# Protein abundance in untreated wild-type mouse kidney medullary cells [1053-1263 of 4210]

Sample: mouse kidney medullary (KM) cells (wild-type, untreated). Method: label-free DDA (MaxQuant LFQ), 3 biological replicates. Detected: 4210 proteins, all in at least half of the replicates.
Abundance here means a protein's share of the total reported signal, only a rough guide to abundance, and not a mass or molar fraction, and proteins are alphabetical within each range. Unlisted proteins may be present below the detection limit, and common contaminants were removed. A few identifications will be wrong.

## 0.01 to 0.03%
symbol	protein name
Aacs	Acetoacetyl-CoA synthetase
Abhd11	sn-1-specific diacylglycerol lipase ABHD11
Acat2	Acetyl-CoA acetyltransferase, cytosolic
Acbd3	Golgi resident protein GCP60
Acot13	Acyl-coenzyme A thioesterase 13
Acot2/Acot1	Acyl-coenzyme A thioesterase 2, mitochondrial
Adk	Adenosine kinase
Adss2	Adenylosuccinate synthetase isozyme 2
Aimp2	Aminoacyl tRNA synthase complex-interacting multifunctional protein 2
Akr1a1	Aldo-keto reductase family 1 member A1
Anp32e	Acidic leucine-rich nuclear phosphoprotein 32 family member E
Ap2a1	AP-2 complex subunit alpha-1
Aqr	RNA helicase aquarius
Arfip1	Arfaptin-1
Armc10	Armadillo repeat-containing protein 10
Arpc5	Actin-related protein 2/3 complex subunit 5
Atp1b1	Sodium/potassium-transporting ATPase subunit beta-1
Atp6v1c1	V-type proton ATPase subunit C 1
Atp6v1e1	V-type proton ATPase subunit E 1
Atrx	Transcriptional regulator ATRX
Atxn10	Ataxin-10
Bag2	BAG family molecular chaperone regulator 2
Baiap2	BAR/IMD domain-containing adapter protein 2
Banf1	Barrier-to-autointegration factor
Bcap31	B-cell receptor-associated protein 31
Bin1	Myc box-dependent-interacting protein 1
Brix1	Ribosome biogenesis protein BRX1 homolog
Bud31	Protein BUD31 homolog
Cbx1	Chromobox protein homolog 1
Cd44	CD44 antigen
Cdk11b	Cyclin-dependent kinase 11B
Chchd6	MICOS complex subunit Mic25
Clip1	CAP-Gly domain-containing linker protein 1
Clpp	ATP-dependent Clp protease proteolytic subunit, mitochondrial
Cnot1	CCR4-NOT transcription complex subunit 1
Cnpy4	Protein canopy homolog 4
Colgalt1	Procollagen galactosyltransferase 1
Cope	Coatomer subunit epsilon
Copg2	Coatomer subunit gamma-2
Cops2	COP9 signalosome complex subunit 2
Cops3	COP9 signalosome complex subunit 3
Cox17	Cytochrome c oxidase copper chaperone
Cpne3	Copine-3
Cpsf1	Cleavage and polyadenylation specificity factor subunit 1
Cpsf3	Cleavage and polyadenylation specificity factor subunit 3
Cpsf6	Cleavage and polyadenylation specificity factor subunit 6
Cpsf7	Cleavage and polyadenylation specificity factor subunit 7
Crybg1	Crystallin beta-gamma domain containing 1
Csnk2a2	Casein kinase II subunit alpha'
Cstb	Cystatin-B
Cstf1	Cleavage stimulation factor subunit 1
Ctbp1	C-terminal-binding protein 1
Cux1	Homeobox protein cut-like 1
Ddost	Dolichyl-diphosphooligosaccharide--protein glycosyltransferase 48 kDa subunit
Decr1	2,4-dienoyl-CoA reductase [(3E)-enoyl-CoA-producing], mitochondrial
Dlg1	Disks large homolog 1
Dnajb11	DnaJ homolog subfamily B member 11
Dnajc10	DnaJ homolog subfamily C member 10
Dnm1l	Dynamin-1-like protein
Dsp	Desmoplakin
Ecpas	Proteasome adapter and scaffold protein ECM29
Eef1e1	Eukaryotic translation elongation factor 1 epsilon-1
Eif3j1/Eif3j2	Eukaryotic translation initiation factor 3 subunit J-A
Elob	Elongin-B
Ergic1	Endoplasmic reticulum-Golgi intermediate compartment protein 1
Esf1	ESF1 homolog
FAM120A	Constitutive coactivator of PPAR-gamma-like protein 1
Fam136a	Protein FAM136A
Fen1	Flap endonuclease 1
Fkbp2	Peptidyl-prolyl cis-trans isomerase FKBP2
Flii	Protein flightless-1 homolog
Fxr2	RNA-binding protein FXR2
Gar1	H/ACA ribonucleoprotein complex subunit 1
Glg1	Golgi apparatus protein 1
Gnas	Guanine nucleotide-binding protein G(s) subunit alpha isoforms short
Golga3	Golgin A3
Golgb1	Golgin B1
Gps1	COP9 signalosome complex subunit 1
Hars1	Histidine--tRNA ligase, cytoplasmic
Hdac1	Histone deacetylase 1
Hnrnpr	Heterogeneous nuclear ribonucleoprotein Q
Hspa14	Heat shock 70 kDa protein 14
Hspa4l	Heat shock 70 kDa protein 4L
Ik	Protein Red
Ilk	Scaffold protein ILK
Itpr2	Inositol 1,4,5-trisphosphate-gated calcium channel ITPR2
Jpt2	Jupiter microtubule associated homolog 2
Kif11	Kinesin-like protein KIF11
Kif20a	Kinesin-like protein KIF20A
Larp1	La-related protein 1
Ldhb	L-lactate dehydrogenase B chain
Lin7c	Protein lin-7 homolog C
Lrpap1	Alpha-2-macroglobulin receptor-associated protein
Lsm2	U6 snRNA-associated Sm-like protein LSm2
Lsm6	U6 snRNA-associated Sm-like protein LSm6
Lsm8	U6 snRNA-associated Sm-like protein LSm8
Luc7l2	Putative RNA-binding protein Luc7-like 2
Lyar	Cell growth-regulating nucleolar protein
Mad1l1	Mitotic spindle assembly checkpoint protein MAD1
Map2k1	Dual specificity mitogen-activated protein kinase kinase 1
Mix23	Protein MIX23
Mrpl13	Large ribosomal subunit protein uL13m
Mrpl37	Large ribosomal subunit protein mL37
Mrpl39	Large ribosomal subunit protein mL39
Mrto4	mRNA turnover protein 4 homolog
Mtap	S-methyl-5'-thioadenosine phosphorylase
Mtpn	Myotrophin
Mtx2	Metaxin-2
Myg1	MYG1 exonuclease
Naa25	N-alpha-acetyltransferase 25, NatB auxiliary subunit
Naa50	N-alpha-acetyltransferase 50
Ncbp1	Nuclear cap-binding protein subunit 1
Ndufv2	NADH dehydrogenase [ubiquinone] flavoprotein 2, mitochondrial
Nfkb2	Nuclear factor NF-kappa-B p100 subunit
Nhp2	H/ACA ribonucleoprotein complex subunit 2
Niban1	Protein Niban 1
Nipsnap2	Protein NipSnap homolog 2
Nln	Neurolysin, mitochondrial
Nme1	Nucleoside diphosphate kinase A
Nmt1	Glycylpeptide N-tetradecanoyltransferase 1
Noc2l	NOC2 like nucleolar associated transcriptional repressor
Nop16	Nucleolar protein 16
Nsd2	Histone-lysine N-methyltransferase NSD2
Nufip2	FMR1-interacting protein NUFIP2
Nup35	Nucleoporin NUP35
Nup85	Nuclear pore complex protein Nup85
Otud4	OTU domain-containing protein 4
P4ha2	Prolyl 4-hydroxylase subunit alpha-2
Pabpn1	Polyadenylate-binding protein 2
Pafah1b1	Platelet-activating factor acetylhydrolase IB subunit beta
Pcnp	PEST proteolytic signal-containing nuclear protein
Pdcd6	Programmed cell death protein 6
Pdhx	Pyruvate dehydrogenase protein X component, mitochondrial
Peg3	Paternally-expressed gene 3 protein
Pelp1	Proline-, glutamic acid- and leucine-rich protein 1
Phf5a	PHD finger-like domain-containing protein 5A
Plod2	Procollagen-lysine,2-oxoglutarate 5-dioxygenase 2
Plrg1	Pleiotropic regulator 1
Pls3	Plastin-3
Ppil1	Peptidyl-prolyl cis-trans isomerase-like 1
Ppp1r12a	Protein phosphatase 1 regulatory subunit 12A
Prkci	Protein kinase C iota type
Psmd5	26S proteasome non-ATPase regulatory subunit 5
Ptgr3	Prostaglandin reductase-3
Ptrh2	Peptidyl-tRNA hydrolase 2, mitochondrial
Pus7	Pseudouridylate synthase 7 homolog
Pycr1	Pyrroline-5-carboxylate reductase 1, mitochondrial
Rad21	Double-strand-break repair protein rad21 homolog
Rad23b	UV excision repair protein RAD23 homolog B
Rbm17	Splicing factor 45
Rbm22	Pre-mRNA-splicing factor RBM22
Rcn1	Reticulocalbin-1
Rfc2	Replication factor C subunit 2
Rfc3	Replication factor C subunit 3
Rfc5	Replication factor C subunit 5
Rnps1	RNA-binding protein with serine-rich domain 1
Rpl37	Large ribosomal subunit protein eL37
Rpn2	Dolichyl-diphosphooligosaccharide--protein glycosyltransferase subunit 2
Rprd1b	Regulation of nuclear pre-mRNA domain-containing protein 1B
Rras2	Ras-related protein R-Ras2
Rrp1b	Ribosomal RNA processing protein 1 homolog B
Scfd1	Sec1 family domain-containing protein 1
Sec23ip	SEC23-interacting protein
Seh1l	Nucleoporin SEH1
Serpinb9	Leukocyte elastase inhibitor
Slirp	SRA stem-loop-interacting RNA-binding protein, mitochondrial
Smap	Small acidic protein
Smarca4	SWI/SNF-related matrix-associated actin-dependent regulator of chromatin subfamily A member 4
Smarce1	SWI/SNF-related matrix-associated actin-dependent regulator of chromatin subfamily E member 1
Snrpa	U1 small nuclear ribonucleoprotein A
Sqstm1	Sequestosome-1
Srcap	Snf2-related CREBBP activator protein
Sri	Sorcin
Srm	Spermidine synthase
Srsf11	Serine and arginine-rich splicing factor 11
Ssr4	Translocon-associated protein subunit delta
Stxbp2	Syntaxin-binding protein 2
Sympk	Symplekin
Tbl1x	F-box-like/WD repeat-containing protein TBL1X
Tm9sf3	Transmembrane 9 superfamily member 3
Tmed10	Transmembrane emp24 domain-containing protein 10
Tmed7	Transmembrane emp24 domain-containing protein 7
Tmsb4x	Thymosin beta-4
Tnks1bp1	182 kDa tankyrase-1-binding protein
Tomm34	Mitochondrial import receptor subunit TOM34
Tpd52	Tumor protein D52
Tsfm	Elongation factor Ts, mitochondrial
Ttll12	Tubulin--tyrosine ligase-like protein 12
Txndc12	Thioredoxin domain-containing protein 12
Txnrd1	Thioredoxin reductase 1, cytoplasmic
Ubap2	Ubiquitin-associated protein 2
Ube2c	Ubiquitin-conjugating enzyme E2 C
Ube2d3	Ubiquitin-conjugating enzyme E2 D3
Ube2i	SUMO-conjugating enzyme UBC9
Ube2k	Ubiquitin-conjugating enzyme E2 K
Ube2l3	Ubiquitin-conjugating enzyme E2 L3
Ubxn1	UBX domain-containing protein 1
Usp38	Ubiquitin carboxyl-terminal hydrolase 38
Utp15	U3 small nucleolar RNA-associated protein 15 homolog
Utp18	U3 small nucleolar RNA-associated protein 18 homolog
Vasp	Vasodilator-stimulated phosphoprotein
Wbp11	WW domain-binding protein 11
Wdr12	Ribosome biogenesis protein WDR12
Wdr18	WD repeat-containing protein 18
Wdr5	WD repeat-containing protein 5
Ylpm1	YLP motif-containing protein 1
Zc3h18	Zinc finger CCCH domain-containing protein 18
Zc3hav1	Zinc finger CCCH-type antiviral protein 1
Zcchc8	Zinc finger CCHC domain-containing protein 8
Zfr	Zinc finger RNA-binding protein
Znf326	DBIRD complex subunit ZNF326